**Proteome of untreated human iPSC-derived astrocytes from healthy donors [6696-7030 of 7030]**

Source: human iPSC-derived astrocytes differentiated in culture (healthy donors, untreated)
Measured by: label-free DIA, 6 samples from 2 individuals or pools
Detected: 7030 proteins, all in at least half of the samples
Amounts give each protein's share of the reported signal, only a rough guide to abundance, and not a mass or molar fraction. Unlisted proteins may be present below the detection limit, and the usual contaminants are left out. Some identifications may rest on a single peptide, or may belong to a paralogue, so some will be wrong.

| Symbol | Name | Amount (ppm) |
| --- | --- | --- |
| MKKS | Alternative protein MKKS | 3.1 |
| TRAF5 | TNF receptor-associated factor 5 | 3.1 |
| SLC16A7 | Monocarboxylate transporter 2 | 3.1 |
| SREBF1 | Sterol regulatory element-binding protein 1 | 3.1 |
| ABRAXAS1 | BRCA1-A complex subunit Abraxas 1 | 3.1 |
| MEN1 | Menin | 3.1 |
| PUSL1 | tRNA pseudouridine synthase-like 1 | 3.1 |
| DYNC2I2 | Cytoplasmic dynein 2 intermediate chain 2 | 3.1 |
| DRAM2 | DNA damage-regulated autophagy modulator protein 2 | 3.1 |
| PRRX1 | Paired mesoderm homeobox protein 1 | 3.1 |
| EGFL7 | Epidermal growth factor-like protein 7 | 3.1 |
| SEPSECS | O-phosphoseryl-tRNA(Sec) selenium transferase | 3.1 |
| ARSD | Arylsulfatase D | 3.1 |
| KBTBD2 | Kelch repeat and BTB domain-containing protein 2 | 3.1 |
| MUL1 | Mitochondrial ubiquitin ligase activator of NFKB 1 | 3.1 |
| SLC25A25 | Mitochondrial adenyl nucleotide antiporter SLC25A25 | 3.1 |
| PAXIP1 | PAX-interacting protein 1 | 3.1 |
| TP53INP2 | Tumor protein p53-inducible nuclear protein 2 | 3.1 |
| FPGT | Fucose-1-phosphate guanylyltransferase | 3.1 |
| FADD | FAS-associated death domain protein | 3.1 |
| ATR | Serine/threonine-protein kinase ATR | 3.1 |
| KCTD9 | BTB/POZ domain-containing protein KCTD9 | 3 |
| ZCRB1 | Zinc finger CCHC-type and RNA-binding motif-containing protein 1 | 3 |
| TMEM175 | Endosomal/lysosomal proton channel TMEM175 | 3 |
| PRTFDC1 | Phosphoribosyltransferase domain-containing protein 1 | 3 |
| ASB1 | Ankyrin repeat and SOCS box protein 1 | 3 |
| WDCP | WD repeat and coiled-coil-containing protein | 3 |
| WDR35 | WD repeat-containing protein 35 | 3 |
| ADGRE5 | Adhesion G protein-coupled receptor E5 | 3 |
| ANKRD27 | Ankyrin repeat domain-containing protein 27 | 3 |
| ORC3 | Origin recognition complex subunit 3 | 3 |
| SPINT1 | Kunitz-type protease inhibitor 1 | 3 |
| FLRT3 | Leucine-rich repeat transmembrane protein FLRT3 | 3 |
| NSUN5 | 28S rRNA (cytosine-C(5))-methyltransferase | 3 |
| NPHP3 | Nephrocystin-3 | 3 |
| NFIA | Nuclear factor 1 A-type | 2.9 |
| VPS9D1 | VPS9 domain-containing protein 1 | 2.9 |
| CMPK2 | UMP-CMP kinase 2, mitochondrial | 2.9 |
| CCNDBP1 | Cyclin-D1-binding protein 1 | 2.9 |
| PEX12 | Peroxisome assembly protein 12 | 2.9 |
| PMS1 | PMS1 protein homolog 1 | 2.9 |
| GLI3 | Transcriptional activator GLI3 | 2.9 |
| HACD1 | Very-long-chain (3R)-3-hydroxyacyl-CoA dehydratase 1 | 2.9 |
| MITD1 | MIT domain-containing protein 1 | 2.9 |
| ING3 | Inhibitor of growth protein 3 | 2.9 |
| TONSL | Tonsoku-like protein | 2.9 |
| PRR36 | Proline-rich protein 36 | 2.9 |
| POLR3E | DNA-directed RNA polymerase III subunit RPC5 | 2.9 |
| ST3GAL4 | CMP-N-acetylneuraminate-beta-galactosamide-alpha-2,3-sialyltransferase 4 | 2.9 |
| SCYL3 | Protein-associating with the carboxyl-terminal domain of ezrin | 2.9 |
| GGPS1 | Geranylgeranyl pyrophosphate synthase | 2.8 |
| REPIN1 | DNA-binding protein REPIN1 | 2.8 |
| CNOT6 | CCR4-NOT transcription complex subunit 6 | 2.8 |
| FAM193B | Protein FAM193B | 2.8 |
| WASF3 | Actin-binding protein WASF3 | 2.8 |
| TNFAIP8 | Tumor necrosis factor alpha-induced protein 8 | 2.8 |
| WAC | WW domain-containing adapter protein with coiled-coil | 2.8 |
| EEF1AKMT2 | EEF1A lysine methyltransferase 2 | 2.8 |
| C12orf57 | Protein C10 | 2.8 |
| CHN1 | N-chimaerin | 2.8 |
| RGL2 | Ral guanine nucleotide dissociation stimulator-like 2 | 2.8 |
| ARID3A | AT-rich interactive domain-containing protein 3A | 2.8 |
| FRA10AC1 | Protein FRA10AC1 | 2.8 |
| CBARP | Voltage-dependent calcium channel beta subunit-associated regulatory protein | 2.8 |
| CLK2 | Dual specificity protein kinase CLK2 | 2.8 |
| PIGN | GPI ethanolamine phosphate transferase 1 | 2.7 |
| ANKRD44 | Serine/threonine-protein phosphatase 6 regulatory ankyrin repeat subunit B | 2.7 |
| ARRB2 | Beta-arrestin-2 | 2.7 |
| OPLAH | 5-oxoprolinase | 2.7 |
| URGCP | Up-regulator of cell proliferation | 2.7 |
| CTDSP1 | Carboxy-terminal domain RNA polymerase II polypeptide A small phosphatase 1 | 2.7 |
| TANK | TRAF family member-associated NF-kappa-B activator | 2.7 |
| KIAA1143 | Uncharacterized protein KIAA1143 | 2.7 |
| TTC9C | Tetratricopeptide repeat protein 9C | 2.7 |
| NCOA2 | Nuclear receptor coactivator 2 | 2.7 |
| SLC6A15 | Sodium-dependent neutral amino acid transporter B(0)AT2 | 2.7 |
| CIZ1 | Cip1-interacting zinc finger protein | 2.7 |
| MANBAL | Protein MANBAL | 2.7 |
| AMMECR1 | Nuclear protein AMMECR1 | 2.7 |
| TPD52 | Tumor protein D52 | 2.7 |
| TOMM5 | Mitochondrial import receptor subunit TOM5 homolog | 2.6 |
| TRIM41 | E3 ubiquitin-protein ligase TRIM41 | 2.6 |
| PHF1 | PHD finger protein 1 | 2.6 |
| PEX10 | Peroxisome biogenesis factor 10 | 2.6 |
| CCND2 | G1/S-specific cyclin-D2 | 2.6 |
| WWC2 | Protein WWC2 | 2.6 |
| SEMA4B | Semaphorin-4B | 2.6 |
| DNAJC14 | DnaJ homolog subfamily C member 14 | 2.6 |
| MARCHF7 | E3 ubiquitin-protein ligase MARCHF7 | 2.6 |
| CNTN1 | Contactin-1 | 2.6 |
| ADGRL1/ADGRL2 | Adhesion G protein-coupled receptor L1 | 2.6 |
| PRRT3 | Proline-rich transmembrane protein 3 | 2.6 |
| NAA80 | N-alpha-acetyltransferase 80 | 2.6 |
| COL16A1 | Collagen alpha-1(XVI) chain | 2.5 |
| ISG20L2 | Interferon-stimulated 20 kDa exonuclease-like 2 | 2.5 |
| MARF1 | Meiosis regulator and mRNA stability factor 1 | 2.5 |
| SEMA7A | Semaphorin-7A | 2.5 |
| MYH1 | Myosin-1 | 2.5 |
| PNMA8A | Paraneoplastic antigen-like protein 8A | 2.5 |
| ZFYVE9 | Zinc finger FYVE domain-containing protein 9 | 2.5 |
| TYW1 | S-adenosyl-L-methionine-dependent tRNA 4-demethylwyosine synthase TYW1 | 2.5 |
| NEK3 | Serine/threonine-protein kinase Nek3 | 2.5 |
| MFSD6 | Major facilitator superfamily domain-containing protein 6 | 2.5 |
| MDFIC | MyoD family inhibitor domain-containing protein | 2.5 |
| MCOLN3 | Mucolipin-3 | 2.5 |
| RHBDD1 | Rhomboid-related protein 4 | 2.5 |
| MED27 | Mediator of RNA polymerase II transcription subunit 27 | 2.4 |
| MCL1 | Induced myeloid leukemia cell differentiation protein Mcl-1 | 2.4 |
| SECISBP2 | Selenocysteine insertion sequence-binding protein 2 | 2.4 |
| FLT1/KDR | Vascular endothelial growth factor receptor 1 | 2.4 |
| ZFAND1 | AN1-type zinc finger protein 1 | 2.4 |
| GTF2H3 | General transcription factor IIH subunit 3 | 2.4 |
| ODF2 | Outer dense fiber protein 2 | 2.4 |
| ARNT | Aryl hydrocarbon receptor nuclear translocator | 2.4 |
| HIF1A | Hypoxia-inducible factor 1-alpha | 2.4 |
| FABP7 | Fatty acid-binding protein, brain | 2.4 |
| AZI2 | 5-azacytidine-induced protein 2 | 2.4 |
| ZNF830 | Zinc finger protein 830 | 2.3 |
| CYBA | Cytochrome b-245 light chain | 2.3 |
| UNK | RING finger protein unkempt homolog | 2.3 |
| PLCB4 | 1-phosphatidylinositol 4,5-bisphosphate phosphodiesterase beta-4 | 2.3 |
| RMND5A | E3 ubiquitin-protein transferase RMND5A | 2.3 |
| RBL2 | Retinoblastoma-like protein 2 | 2.3 |
| PKIG | cAMP-dependent protein kinase inhibitor gamma | 2.3 |
| KALRN/TRIO | Kalirin | 2.3 |
| SMIM7 | Small integral membrane protein 7 | 2.3 |
| DACT3 | Dapper homolog 3 | 2.3 |
| DCP1B | mRNA-decapping enzyme 1B | 2.3 |
| CTNNAL1 | Alpha-catulin | 2.3 |
| MFSD14B | Hippocampus abundant transcript-like protein 1 | 2.3 |
| MMGT1 | ER membrane protein complex subunit 5 | 2.3 |
| NHS | Actin remodeling regulator NHS | 2.3 |
| NEURL4 | Neuralized-like protein 4 | 2.2 |
| PKP1 | Plakophilin-1 | 2.2 |
| RANBP17 | Ran-binding protein 17 | 2.2 |
| MAU2 | MAU2 chromatid cohesion factor homolog | 2.2 |
| EPHA7 | Ephrin type-A receptor 7 | 2.2 |
| USP38 | Ubiquitin carboxyl-terminal hydrolase 38 | 2.2 |
| MRAS | Ras-related protein M-Ras | 2.2 |
| IFT46 | Intraflagellar transport protein 46 homolog | 2.2 |
| WNK3/WNK1 | Serine/threonine-protein kinase WNK3 | 2.2 |
| CPEB2 | Cytoplasmic polyadenylation element-binding protein 2 | 2.2 |
| TUFT1 | Tuftelin | 2.2 |
| ZEB1 | Zinc finger E-box-binding homeobox 1 | 2.2 |
| BLTP2 | Bridge-like lipid transfer protein family member 2 | 2.2 |
| FAM89B | Leucine repeat adapter protein 25 | 2.2 |
| GPRASP2 | G-protein coupled receptor-associated sorting protein 2 | 2.2 |
| TAF5 | Transcription initiation factor TFIID subunit 5 | 2.2 |
| RNF181 | E3 ubiquitin-protein ligase RNF181 | 2.2 |
| SPRYD3 | SPRY domain-containing protein 3 | 2.2 |
| CNNM3 | Metal transporter CNNM3 | 2.2 |
| GLT1D1 | Glycosyltransferase 1 domain-containing protein 1 | 2.2 |
| GFRA3 | GDNF family receptor alpha-3 | 2.2 |
| BUB1B | Mitotic checkpoint serine/threonine-protein kinase BUB1 beta | 2.1 |
| NCKAP5 | Nck-associated protein 5 | 2.1 |
| PRDM10 | PR domain zinc finger protein 10 | 2.1 |
| CCDC28B | Coiled-coil domain-containing protein 28B | 2.1 |
| CLIP3 | CAP-Gly domain-containing linker protein 3 | 2.1 |
| UBE2F | NEDD8-conjugating enzyme UBE2F | 2.1 |
| MOCOS | Molybdenum cofactor sulfurase | 2.1 |
| NANP | N-acylneuraminate-9-phosphatase | 2.1 |
| MELK | Maternal embryonic leucine zipper kinase | 2.1 |
| RCBTB2 | RCC1 and BTB domain-containing protein 2 | 2.1 |
| DCAF10 | DDB1- and CUL4-associated factor 10 | 2.1 |
| JMJD1C | Probable JmjC domain-containing histone demethylation protein 2C | 2.1 |
| DNAAF9 | Dynein axonemal assembly factor 9 | 2.1 |
| SNX16 | Sorting nexin-16 | 2.1 |
| SLC31A1 | High affinity copper uptake protein 1 | 2.1 |
| MTFMT | Methionyl-tRNA formyltransferase, mitochondrial | 2.1 |
| CTDSPL/CTDSP1 | CTD small phosphatase-like protein | 2.1 |
| C19orf25 | UPF0449 protein C19orf25 | 2 |
| HDAC4 | Histone deacetylase 4 | 2 |
| TAF11 | Transcription initiation factor TFIID subunit 11 | 2 |
| PRUNE1 | Exopolyphosphatase PRUNE1 | 2 |
| SLC43A2 | Large neutral amino acids transporter small subunit 4 | 2 |
| MARK1 | Serine/threonine-protein kinase MARK1 | 2 |
| DUSP14 | Dual specificity protein phosphatase 14 | 2 |
| DNASE1 | Deoxyribonuclease-1 | 2 |
| ORAI1 | Calcium release-activated calcium channel protein 1 | 1.9 |
| DCP2 | m7GpppN-mRNA hydrolase | 1.9 |
| TTC8 | Tetratricopeptide repeat protein 8 | 1.9 |
| MAP9 | Microtubule-associated protein 9 | 1.9 |
| EPHX2 | Bifunctional epoxide hydrolase 2 | 1.9 |
| NSMCE3 | Non-structural maintenance of chromosomes element 3 homolog | 1.9 |
| NFRKB | Nuclear factor related to kappa-B-binding protein | 1.9 |
| USP3 | Ubiquitin carboxyl-terminal hydrolase 3 | 1.9 |
| ADSS1 | Adenylosuccinate synthetase isozyme 1 | 1.9 |
| PHF20L1 | PHD finger protein 20-like protein 1 | 1.9 |
| ULK3 | Serine/threonine-protein kinase ULK3 | 1.9 |
| POMK | Protein O-mannose kinase | 1.9 |
| NOPCHAP1 | NOP protein chaperone 1 | 1.9 |
| INPP5B | Type II inositol 1,4,5-trisphosphate 5-phosphatase | 1.8 |
| RSRC1 | Serine/Arginine-related protein 53 | 1.8 |
| IFT80 | Intraflagellar transport protein 80 homolog | 1.8 |
| PXYLP1 | 2-phosphoxylose phosphatase 1 | 1.8 |
| SDCCAG8 | Serologically defined colon cancer antigen 8 | 1.8 |
| IREB2 | Iron-responsive element-binding protein 2 | 1.8 |
| C2orf49 | Ashwin | 1.8 |
| PIK3CD/PIK3CB | Phosphatidylinositol 4,5-bisphosphate 3-kinase catalytic subunit delta isoform | 1.7 |
| GEM | GTP-binding protein GEM | 1.7 |
| GSE1 | Genetic suppressor element 1 | 1.7 |
| TMEM9 | Proton-transporting V-type ATPase complex assembly regulator TMEM9 | 1.7 |
| FEZ2 | Fasciculation and elongation protein zeta-2 | 1.7 |
| GPAM | Glycerol-3-phosphate acyltransferase 1, mitochondrial | 1.7 |
| JMY | Junction-mediating and -regulatory protein | 1.7 |
| SAT2 | Thialysine N-epsilon-acetyltransferase | 1.7 |
| MIB2 | E3 ubiquitin-protein ligase MIB2 | 1.7 |
| QSER1 | Glutamine and serine-rich protein 1 | 1.7 |
| ITGB8 | Integrin beta-8 | 1.7 |
| FXN | Frataxin, mitochondrial | 1.7 |
| SLC39A9 | Zinc transporter ZIP9 | 1.7 |
| UBTD1 | Ubiquitin domain-containing protein 1 | 1.7 |
| TPRN | Taperin | 1.7 |
| OGFOD2 | 2-oxoglutarate and iron-dependent oxygenase domain-containing protein 2 | 1.7 |
| TLK1 | Serine/threonine-protein kinase tousled-like 1 | 1.7 |
| NACAD | NAC-alpha domain-containing protein 1 | 1.7 |
| GPATCH2 | G patch domain-containing protein 2 | 1.7 |
| TBC1D8 | TBC1 domain family member 8 | 1.6 |
| JAG1 | Protein jagged-1 | 1.6 |
| SENP5 | Sentrin-specific protease 5 | 1.6 |
| SIX4 | Homeobox protein SIX4 | 1.6 |
| A0A1B0GUL7 | Protein kinase domain-containing protein | 1.6 |
| TUBGCP5 | Gamma-tubulin complex component 5 | 1.6 |
| TAF5L | TAF5-like RNA polymerase II p300/CBP-associated factor-associated factor 65 kDa subunit 5L | 1.6 |
| CBX4 | E3 SUMO-protein ligase CBX4 | 1.6 |
| MINDY2 | Ubiquitin carboxyl-terminal hydrolase MINDY-2 | 1.6 |
| SAAL1 | Protein SAAL1 | 1.6 |
| GK/GK3 | Glycerol kinase | 1.6 |
| TTC39B | Tetratricopeptide repeat protein 39B | 1.6 |
| AMIGO2 | Amphoterin-induced protein 2 | 1.6 |
| SIRPA | Tyrosine-protein phosphatase non-receptor type substrate 1 | 1.5 |
| DCTPP1 | dCTP pyrophosphatase 1 | 1.5 |
| FAM76A | Protein FAM76A | 1.5 |
| PPIP5K1 | Inositol hexakisphosphate and diphosphoinositol-pentakisphosphate kinase 1 | 1.5 |
| SIDT2 | SID1 transmembrane family member 2 | 1.5 |
| PADI2 | Protein-arginine deiminase type-2 | 1.5 |
| SMDT1 | Essential MCU regulator, mitochondrial | 1.5 |
| LMBR1L/LMBR1 | Protein LMBR1L | 1.5 |
| C1RL | Complement C1r subcomponent-like protein | 1.5 |
| CHST2 | Carbohydrate sulfotransferase 2 | 1.5 |
| WDR89 | WD repeat-containing protein 89 | 1.5 |
| HAUS3 | HAUS augmin-like complex subunit 3 | 1.5 |
| PALD1 | Paladin | 1.5 |
| FMO5 | Flavin-containing monooxygenase 5 | 1.5 |
| ZBTB38 | Zinc finger and BTB domain-containing protein 38 | 1.4 |
| ADCY9 | Adenylate cyclase type 9 | 1.4 |
| PKP4 | Plakophilin-4 | 1.4 |
| COP1 | E3 ubiquitin-protein ligase COP1 | 1.4 |
| ERCC1 | DNA excision repair protein ERCC-1 | 1.4 |
| NUSAP1 | Nucleolar and spindle-associated protein 1 | 1.4 |
| ZDHHC8 | Palmitoyltransferase ZDHHC8 | 1.4 |
| SLC25A19 | Mitochondrial thiamine pyrophosphate carrier | 1.4 |
| PINX1 | PIN2/TERF1-interacting telomerase inhibitor 1 | 1.4 |
| ITGB1BP1 | Integrin beta-1-binding protein 1 | 1.3 |
| HID1 | Protein HID1 | 1.3 |
| RNASEL | 2-5A-dependent ribonuclease | 1.3 |
| ING2 | Inhibitor of growth protein 2 | 1.3 |
| COMMD3 | COMM domain-containing protein 3 | 1.3 |
| RAB38 | Ras-related protein Rab-38 | 1.3 |
| UBASH3A | Ubiquitin-associated and SH3 domain-containing protein A | 1.3 |
| NRBF2 | Nuclear receptor-binding factor 2 | 1.3 |
| ABCC10 | ATP-binding cassette sub-family C member 10 | 1.3 |
| OLFML2B | Olfactomedin-like protein 2B | 1.3 |
| BNIP3 | BCL2/adenovirus E1B 19 kDa protein-interacting protein 3 | 1.3 |
| VGF | Neurosecretory protein VGF | 1.3 |
| ING1 | Inhibitor of growth protein 1 | 1.2 |
| SECISBP2L | Selenocysteine insertion sequence-binding protein 2-like | 1.2 |
| BICRA | BRD4-interacting chromatin-remodeling complex-associated protein | 1.2 |
| TTPAL | Alpha-tocopherol transfer protein-like | 1.2 |
| TRIM36 | E3 ubiquitin-protein ligase TRIM36 | 1.2 |
| CBX8 | Chromobox protein homolog 8 | 1.2 |
| GXYLT2 | Glucoside xylosyltransferase 2 | 1.2 |
| AGGF1 | Angiogenic factor with G patch and FHA domains 1 | 1.2 |
| FOSL2 | Fos-related antigen 2 | 1.2 |
| USF2 | Upstream stimulatory factor 2 | 1.2 |
| SLC35F2 | Solute carrier family 35 member F2 | 1.2 |
| ARHGAP6 | Rho GTPase-activating protein 6 | 1.2 |
| DTX2 | Probable E3 ubiquitin-protein ligase DTX2 | 1.2 |
| REL | Proto-oncogene c-Rel | 1.2 |
| RNF41 | E3 ubiquitin-protein ligase NRDP1 | 1.2 |
| HRH1 | Histamine H1 receptor | 1.2 |
| MTRF1L | Peptide chain release factor 1-like, mitochondrial | 1.2 |
| PHF8 | Histone lysine demethylase PHF8 | 1.1 |
| PPP1R9A | Neurabin-1 | 1.1 |
| EBI3 | Interleukin-27 subunit beta | 1.1 |
| INPP4B | Inositol polyphosphate 4-phosphatase type II | 1.1 |
| TRPC4/TRPC5 | Short transient receptor potential channel 4 | 1.1 |
| CCSER2 | Serine-rich coiled-coil domain-containing protein 2 | 1.1 |
| YJU2 | Splicing factor YJU2 | 1.1 |
| KANSL3 | KAT8 regulatory NSL complex subunit 3 | 1.1 |
| IL1R1 | Interleukin-1 receptor type 1 | 1.1 |
| KIFC1 | Kinesin-like protein KIFC1 | 1.1 |
| E2F2 | Transcription factor E2F2 | 1.1 |
| DPF3 | Zinc finger protein DPF3 | 1.1 |
| TARBP1 | tRNA (guanosine(18)-2'-O)-methyltransferase TARBP1 | 1.1 |
| RASSF4 | Ras association domain-containing protein 4 | 1.1 |
| CLCNKB | Chloride channel protein ClC-Kb | 1 |
| SLCO2A1 | Solute carrier organic anion transporter family member 2A1 | 1 |
| GPR155 | Lysosomal cholesterol signaling protein | 1 |
| C1QC | Complement C1q subcomponent subunit C | 1 |
| S1PR2 | Sphingosine 1-phosphate receptor 2 | 1 |
| SHROOM3 | Protein Shroom3 | 1 |
| RGS3 | Regulator of G-protein signaling 3 | 1 |
| FPGS | Folylpolyglutamate synthase, mitochondrial | 0.99 |
| LIN28B | Protein lin-28 homolog B | 0.99 |
| FBXO9 | F-box only protein 9 | 0.97 |
| CNNM4 | Metal transporter CNNM4 | 0.97 |
| INO80 | Chromatin-remodeling ATPase INO80 | 0.93 |
| CEP97 | Centrosomal protein of 97 kDa | 0.91 |
| VPS13B | Intermembrane lipid transfer protein VPS13B | 0.86 |
| FANCD2 | Fanconi anemia group D2 protein | 0.85 |
| WIPF2 | WAS/WASL-interacting protein family member 2 | 0.85 |
| RASA4B/RASA4 | Ras GTPase-activating protein 4B | 0.82 |
| NUDT15 | Nucleotide triphosphate diphosphatase NUDT15 | 0.81 |
| B3GNT9 | UDP-GlcNAc:betaGal beta-1,3-N-acetylglucosaminyltransferase 9 | 0.8 |
| KLHDC2 | Kelch domain-containing protein 2 | 0.79 |
| DSCC1 | Sister chromatid cohesion protein DCC1 | 0.78 |
| MUSK/TEK | Muscle, skeletal receptor tyrosine-protein kinase | 0.78 |
| TTF2 | Transcription termination factor 2 | 0.78 |
| ABCD4 | Lysosomal cobalamin transporter ABCD4 | 0.77 |
| EDRF1 | Erythroid differentiation-related factor 1 | 0.76 |
| FMN2 | Formin-2 | 0.76 |
| MFSD14A | Hippocampus abundant transcript 1 protein | 0.74 |
| RNPC3 | RNA-binding region-containing protein 3 | 0.72 |
| PARP2 | Poly [ADP-ribose] polymerase 2 | 0.65 |
| COQ9 | Ubiquinone biosynthesis protein COQ9, mitochondrial | 0.5 |
| SLC25A32 | Solute carrier family 25 member 32 | 0.5 |
| FAM117B | Protein FAM117B | 0.48 |
| ELF1 | ETS-related transcription factor Elf-1 | 0.47 |
| AP5M1 | AP-5 complex subunit mu-1 | 0.44 |
| ACAP3 | Arf-GAP with coiled-coil, ANK repeat and PH domain-containing protein 3 | 0.43 |
| MPC1 | Mitochondrial pyruvate carrier 1 | 0.42 |
| CHRDL1 | Chordin-like protein 1 | 0.36 |
| ZC3H12A | Endoribonuclease ZC3H12A | 0.34 |
| CHFR | E3 ubiquitin-protein ligase CHFR | 0.28 |